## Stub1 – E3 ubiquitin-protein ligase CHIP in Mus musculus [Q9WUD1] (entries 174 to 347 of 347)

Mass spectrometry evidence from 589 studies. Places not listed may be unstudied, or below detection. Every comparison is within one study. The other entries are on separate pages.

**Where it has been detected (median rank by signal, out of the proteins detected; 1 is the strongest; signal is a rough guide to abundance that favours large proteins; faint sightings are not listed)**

  small intestine  rank 2300 of 6000 (2 studies, 2200 to 2400)
  right ventricle  rank 2100 of 4900 (3 studies, 1800 to 2100)
  subcutaneous white adipose tissue  rank 2400 of 6100 (3 studies, 1800 to 2700)
  skeletal muscle  rank 1800 of 3700 (7 studies, 1300 to 3100)
  sciatic nerve  rank 2400 of 6400 (5 studies, 1400 to 2700)
  cortical cultures (Mus musculus with Human alphaherpesvirus 1)  rank 2000 of 4100 (1 study)
  gastruloids  rank 2200 of 5000 (1 study)
  cortico-hippocampal neurons  rank 1900 of 3800 (1 study)
  pulmonary artery smooth muscle cells  rank 1500 of 2200 (1 study)
  pericytes  rank 2200 of 5000 (1 study)
  activated B cells  rank 2700 of 7800 (2 studies, 2600 to 2900)
  CD8+ T cells  rank 2500 of 6700 (12 studies, middle half 2300 to 3200)
  liver-recruited macrophages  rank 2100 of 4600 (1 study)
  NCU10K cells  rank 1900 of 3600 (1 study)
  cardiomyocytes  rank 2400 of 5800 (2 studies, 1800 to 3000)
  ML-1 cells  rank 2600 of 7000 (1 study)
  T cells  rank 2600 of 6800 (2 studies, 2500 to 2700)
  peripheral nerve  rank 1700 of 2900 (1 study)
  tail tendon  rank 1500 of 2300 (1 study)
  large intestine  rank 2700 of 7300 (1 study)
  inhibitory forebrain neurons  rank 2000 of 3800 (1 study)
  aorta  rank 2100 of 4200 (2 studies, 2000 to 2200)
  IMG microglial cells  rank 2800 of 7700 (2 studies, 2700 to 3000)
  spinal cord  rank 1900 of 3400 (4 studies, 1300 to 2500)
  dentate gyrus granule cell layer  rank 2000 of 3700 (1 study)
  pancreatic islets  rank 2800 of 7200 (4 studies, 2300 to 3600)
  pancreas  rank 2800 of 7400 (2 studies, 2600 to 3000)
  colon epithelial cells  rank 2500 of 5800 (4 studies, 1500 to 3200)
  intestinal organoids  rank 2400 of 5300 (2 studies, 1800 to 3000)
  stomach  rank 2900 of 7700 (3 studies, 2200 to 3100)
  tendon  rank 2000 of 3600 (1 study)
  naive CD4+ T cells  rank 2200 of 4500 (1 study)
  thymus  rank 3000 of 7900 (2 studies, 2600 to 3300)
  pre-B cells  rank 1900 of 3100 (1 study)
  lymph node T cells  rank 2800 of 7000 (1 study)
  muscle-tendon junction  rank 2000 of 3400 (1 study)
  bone marrow  rank 2700 of 6200 (3 studies, 1800 to 2800)
  astrocytes  rank 2800 of 6800 (2 studies, 2700 to 3000)
  spleen  rank 3000 of 7800 (8 studies, middle half 2900 to 3200)
  Paneth cells  rank 2300 of 4600 (1 study)
  preosteoclasts  rank 2600 of 5600 (1 study)
  colon (Mus musculus with Citrobacter rodentium)  rank 2400 of 4700 (1 study)
  mammary tumor cells  rank 1800 of 2700 (1 study)
  primary hepatocytes  rank 2500 of 4900 (2 studies, 1900 to 3000)
  CD4+ T cells  rank 2900 of 7100 (6 studies, 2000 to 3200)
  sublingual gland  rank 2200 of 3900 (1 study)
  Paneth cells (Mus musculus with Salmonella enterica)  rank 2400 of 4600 (1 study)
  back skin  rank 2100 of 3600 (1 study)
  quadriceps muscle  rank 2200 of 4000 (1 study)
  forebrain  rank 3100 of 7600 (1 study)
  small intestine epithelium  rank 2400 of 4200 (2 studies, 2100 to 2700)
  cultured microglia  rank 3100 of 7000 (1 study)
  brown adipose tissue  rank 2700 of 5300 (6 studies, 1800 to 3100)
  adipose tissue  rank 3000 of 6500 (1 study)
  lung neutrophils  rank 2300 of 3800 (1 study)
  blood myeloid cells  rank 2900 of 6000 (1 study)
  intestinal epithelial cells  rank 3200 of 7300 (1 study)
  Y1 cells  rank 2200 of 3400 (1 study)
  leukemia stem cells  rank 3000 of 6100 (2 studies, 2400 to 3500)
  kidney  rank 2900 of 5900 (14 studies, middle half 2900 to 3300)
  liver  rank 2900 of 5700 (52 studies, middle half 2400 to 3400)
  MutuDC cells  rank 3100 of 6400 (1 study)
  liver sinusoidal endothelial cells  rank 3100 of 6500 (1 study)
  forearm bone  rank 3100 of 6400 (1 study)
  cortex  rank 2900 of 5400 (2 studies, 2000 to 3800)
  peritoneal mast cells  rank 2700 of 4700 (1 study)
  blood basophils  rank 2400 of 3700 (1 study)
  thoracic aorta  rank 3500 of 7900 (1 study)
  bone marrow pro/pre-B cells  rank 2600 of 4200 (1 study)
  cecum  rank 2600 of 4200 (1 study)
  LM3 cells  rank 3100 of 5800 (1 study)
  glomerular endothelial cells  rank 2600 of 4000 (1 study)
  submandibular gland  rank 2500 of 3900 (1 study)
  peritoneal macrophages  rank 3400 of 6800 (1 study)
  circle of Willis  rank 2600 of 4000 (1 study)
  splenic red pulp macrophages  rank 3400 of 6400 (1 study)
  femur  rank 3300 of 6200 (1 study)
  pelvis  rank 3400 of 6100 (1 study)
  kidney tubules  rank 3400 of 6100 (2 studies, 3200 to 3500)
  bone marrow monocytes  rank 2800 of 4100 (1 study)
  γδT17 cells  rank 3500 of 6100 (1 study)
  microglia  rank 3600 of 6300 (5 studies, 1800 to 4900)
  activated splenocytes  rank 3200 of 5000 (1 study)
  proximal colon  rank 3500 of 5900 (1 study)
  spinal cord macrophages  rank 4300 of 8400 (1 study)
  distal colon  rank 3600 of 6000 (1 study)
  brain endothelial cells  rank 3900 of 6400 (2 studies, 3600 to 4200)
  ileum  rank 4000 of 6100 (1 study)

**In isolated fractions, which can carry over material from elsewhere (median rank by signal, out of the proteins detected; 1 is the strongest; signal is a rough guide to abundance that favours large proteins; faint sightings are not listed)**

  B16-F1 cells, extracellular vesicles  rank 120 of 1500 (1 study)
  B16-F1R2 cells, extracellular vesicles  rank 160 of 1500 (1 study)
  B16-F10 cells, extracellular vesicles  rank 250 of 1400 (2 studies, 170 to 320)
  C2C12 cells, cytoplasm  rank 740 of 6900 (1 study)
  E0771 LM2 cells, plasma membrane  rank 570 of 3300 (1 study)
  T-cell blasts, exosomes  rank 550 of 3100 (1 study)
  C2C12 cells, nucleus  rank 810 of 5800 (1 study)
  GT1-7 cells, mitochondria  rank 680 of 3400 (1 study)
  iKras PDAC cells, OOPS organic phase  rank 600 of 2600 (1 study)
  GT1-7 cells, light organelle pellet  rank 730 of 3500 (1 study)
  cortical neuron neurites, neurites  rank 930 of 4500 (1 study)
  dermal microvascular endothelial cells, extracellular vesicles  rank 810 of 3300 (1 study)
  small intestinal epithelial cells, cytosol  rank 1000 of 4900 (1 study)
  MH-S cells, extracellular vesicles  rank 1100 of 4300 (1 study)
  hippocampus, synaptosomes  rank 1200 of 5000 (1 study)
  cortical neuron soma, soma  rank 1400 of 5800 (1 study)
  striatum, synaptosomes  rank 1600 of 7800 (1 study)
  embryonic stem cells, chromatin  rank 1800 of 7900 (1 study)
  brain endothelial cells, extracellular vesicles  rank 1500 of 4900 (1 study)
  cerebral cortex, cytosol  rank 2000 of 8200 (1 study)
  hippocampus, cytosol  rank 2100 of 7800 (1 study)
  bone marrow, cytoplasm  rank 2100 of 7300 (1 study)
  cerebral cortex, synaptoneurosomes  rank 2400 of 8600 (1 study)
  bone marrow, membranes  rank 2500 of 8900 (1 study)

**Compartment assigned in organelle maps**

  cytoplasm  liver

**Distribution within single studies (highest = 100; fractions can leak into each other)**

  BV-2 cells 100, cultured microglia 30, microglia 13
  brain 100, kidney 59, liver 49
  brain 100, heart 87, gonadal adipose tissue 86, subcutaneous white adipose tissue 85, down to spleen 43
  fractions of neural stem cells: cytosol 100, whole 51, nucleus 20
  fractions of 4T1 cells: small extracellular vesicles 100, large extracellular vesicles 66, blebbisomes 50, 2800 g pellet 48, down to motile vesicles 27

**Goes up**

  LPS + IL-4 stimulation vs naive [primary B cells from mouse lymph nodes, activated in culture]: 5.1x (n=3)
  activated vs naive [primary B cells from mouse lymph nodes]: 3.2x (n=3)
  LPS and IL-4 (24 h) vs naive [CD19+ B cells sorted from lymph nodes of adult C57BL/6 mice]: 2.7x (n=3)
  anti-CD40 (40 h) vs naive [B cells purified from lymph nodes of adult C57BL/6 mice]: 2.2x (n=3)
  anti-CD40 + IL-4 (40 h) vs naive [B cells purified from lymph nodes of adult C57BL/6 mice]: 2.1x (n=3)
  anti-IgM (40 h) vs naive [B cells purified from lymph nodes of adult C57BL/6 mice]: 3.6x (n=3)
  anti-IgM + anti-CD40 (40 h) vs naive [B cells purified from lymph nodes of adult C57BL/6 mice]: 3.5x (n=3); this study has 2 more such comparisons
  diet-induced obesity (high-fat diet) vs normal chow control [brown adipose tissue of adult male C57BL/6J mice]: 1.6x (n=6)
  CD3/CD28 stimulation for 48 h vs not stimulated, Foxk1 knockout [CD8+ T cells from wild-type mice]: 2.1x (n=4)
  heterozygous Chchd10 mutant knock-in vs wild type [heart tissue of mice]: 1.5x (n=4)
  postnatal day 1 vs embryonic day 15.5, wild type [whole lenses of postnatal day 1 C57BL/6J mice vs whole lenses of embryonic day 15.5 C57BL/6J mice]: 1.3x (n=3)
  SEKI melanoma xenograft cachexia vs tumour-free controls, males [liver of BALB/c nude mice]: 1.3x (n=2)
  liver-specific Lonp1 knockout vs wild type [liver of mice]: 1.6x (n=3)

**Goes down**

  blastocyst vs full-grown oocyte [blastocysts from C57BL/6J female x PWK/PhJ male mice, cultured in vitro from 8-cell embryos vs full-grown oocytes of C57BL/6J female mice]: 2.2x (n=2)
  DSS colitis day 80 vs healthy [decellularized extracellular matrix of colon from mice]: 2.1x (n=5)
  RDEB vs wild type, 3-4 weeks old [forepaws of mice]: 2.7x (n=3)
  day 4 neutrophils vs day 0 progenitors, control cells [neutrophils differentiated from mouse Hoxb8 cells for 4 days vs mouse Hoxb8 cell-derived progenitors, before differentiation]: 8.4x (n=3)
  4 weeks vs 1 week of age [kidney of C57BL/6J mice]: 1.6x (n=10)
  4 weeks vs 1 week of age [liver of C57BL/6J mice]: 2.3x (n=10)
  Ndufs4 knockout vs non-targeting control [allograft tumors of mouse melanoma cells grown in C57BL/6 mice]: 1.3x (n=4)
  4F mini-oocytes (day 21) vs in vivo fully grown oocytes [oocyte-like cells (mini-oocytes) induced in culture from mouse embryonic stem cells vs fully grown oocytes collected from ovaries of mice]: 1.9x (n=3)
  8F mini-oocytes (day 21) vs in vivo fully grown oocytes [oocyte-like cells (mini-oocytes) induced in culture from mouse embryonic stem cells vs fully grown oocytes collected from ovaries of mice]: 1.5x (n=3)
  valinomycin vs vehicle [mouse NIH-3T3 fibroblasts]: 1.6x (n=3)
  24 h 2D culture of primary hepatocytes vs whole liver [primary hepatocytes isolated from liver of adult male C57BL/6NTac mice and 2D-cultured vs liver of adult male C57BL/6NTac mice]: 1.7x (n=8)
  zygotene vs leptotene spermatocytes [sorted male germ cells from mouse testis]: 1.8x (n=3)

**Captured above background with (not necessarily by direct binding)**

  wild-type bait pull-down vs control pull-down [affinity pull-downs from cultured mouse cells]: 120x (n=3)
  TBK1 pull-down vs GFP alone [affinity pull-downs from cultured mouse cells]: 7.1x (n=8)
  TUBA4A pull-down vs GFP alone [affinity pull-downs from cultured mouse cells]: 370x (n=8)
  ATG7(2) pull-down vs empty vector pull-down [anti-FLAG pull-downs from Atg7 knockout mouse embryonic fibroblasts]: 3.2x (n=3)
  GFP-liprin-α1 pull-down vs GFP alone, basal glucose [anti-GFP pull-downs from mouse MIN6 cells expressing GFP-liprin-α1 vs anti-GFP pull-downs from mouse MIN6 cells expressing GFP]: quantified only in Liprin basal (n=3)
  HA-FLAG-CCNF pull-down vs HA-FLAG-TBC1D7 pull-down [anti-HA pull-downs from mouse N2a cells stably expressing HA-FLAG-tagged proteins]: 8.9x (n=3)
  Avi-PLEKHS1 pull-down vs untagged control pull-down, Pten wild type [streptavidin pull-downs from prostate of mice]: 3x (n=2)
  wild-type Cplx4 peptide pull-down vs SNARE-binding-deficient mutant Cplx4 peptide pull-down [Cplx4 peptide affinity purifications from detergent extracts of adult mouse retina]: 3.3x (n=6, technical repeats)

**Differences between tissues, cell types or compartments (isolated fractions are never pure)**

  MoVes vs small EVs [extracellular vesicles from mouse 4T1 breast cancer cells]: 2.8x lower (n=3)
  MoVes vs large EVs [extracellular vesicles from mouse 4T1 breast cancer cells]: 2.5x lower (n=3)
  CD11b-high vs CD11b-low precursors, both from control mice [Mus musculus bone marrow monocytes]: 1.6x lower (n=4)
  brain capillary fraction vs whole brain lysate [Mus musculus]: 2.4x lower (n=4)
  isolated brain endothelial cells vs full brain tissue [Mus musculus]: 2.4x lower (n=4)
  dorsal spinal cord vs dorsal root ganglia [Mus musculus]: 1.6x lower (n=6)
  kidney vs brain [Mus musculus]: 1.7x lower (n=2)
  kidney vs liver, ZT4 [Mus musculus nuclear extract]: 1.9x higher (n=3)
  liver vs brain [Mus musculus]: 2.1x lower (n=2)
  nucleus vs whole cell input [mouse neural stem cells]: 2.4x lower (n=4)
  nucleus vs cytosol [mouse neural stem cells]: 4.8x lower (n=4)
  sorted mast cells vs total peritoneal exudate cells [Mus musculus]: 2.2x higher (n=6)
  pDC vs cDC2 [Mus musculus]: 2.5x lower (n=4)
  TIS vs parental cell lysate [Mus musculus T-cell blasts]: 13x higher (n=3)
  exosomes vs parental cell lysate [Mus musculus T-cell blasts]: 61x higher (n=3)
  TIS vs parental cell lysate [Mus musculus T-cell blasts]: 29x higher (n=3)
  exosomes vs parental cell lysate [Mus musculus T-cell blasts]: 8.1x higher (n=3)

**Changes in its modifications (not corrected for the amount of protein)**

  S20 phosphorylation (Q9WUD1): chronic insulin vs untreated, both insulin-stimulated [mouse 3T3-L1 adipocytes differentiated in culture]: 1.6x higher (n=4)
  S20 phosphorylation (Q9WUD1): Ybx1 shRNA knockdown vs non-targeting shRNA [mouse Ba/F3 pro-B cells expressing JAK2 V617F]: 5.3x lower (n=4)
  S20 phosphorylation (Q9WUD1): P301S (PS19) tauopathy model vs wild type [brain (anterior left hemisphere) of mice]: 2.4x lower (n=4)
  S20 phosphorylation (Q9WUD1): 32 °C vs 37 °C, both in 350 mOsm/l medium [quiescent primary lung fibroblasts from mice, grown to confluence in culture]: 1.4x lower (n=2)
  S24 phosphorylation (Q9WUD1): dexamethasone vs untreated, both unstimulated [mouse 3T3-L1 adipocytes differentiated in culture]: 1.6x higher (n=4)
  S24 phosphorylation (Q9WUD1): 32 °C vs 37 °C, both in 350 mOsm/l medium [quiescent primary lung fibroblasts from mice, grown to confluence in culture]: 1.4x lower (n=2)